TGGT1_294640 (ribonucleoside-diphosphate reductase large chain), Toxoplasma gondii

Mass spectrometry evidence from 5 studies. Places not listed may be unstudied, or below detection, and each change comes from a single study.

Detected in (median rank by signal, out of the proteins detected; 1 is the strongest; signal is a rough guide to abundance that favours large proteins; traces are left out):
• tachyzoites [#570 of 4400 (3 studies, 430 to 1200)]
• cultured cells [#1200 of 2600 (1 study)]

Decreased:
• iron depletion (deferoxamine) vs control — Toxoplasma gondii GT1 tachyzoites purified from infected human foreskin fibroblast cultures — 4.8x (n=3)
• 1% oxygen vs 21% oxygen, in parasites with wild-type TgPRO — Toxoplasma gondii tachyzoites (RH dKU80 background) complemented with TgPRO, grown in human fibroblasts and isolated — 1.4x (n=3)